MHK10.3 (ESSS subunit of NADH:ubiquinone oxidoreductase (Complex I) protein) in Arabidopsis thaliana

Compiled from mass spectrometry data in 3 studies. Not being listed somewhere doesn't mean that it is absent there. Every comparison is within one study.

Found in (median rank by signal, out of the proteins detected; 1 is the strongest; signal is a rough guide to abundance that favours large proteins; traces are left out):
- mature pollen; no. 2300 of 3700 (1 study)
- seedling; no. 4600 of 6800 (1 study)
- whole plant; no. 6700 of 10000 (1 study)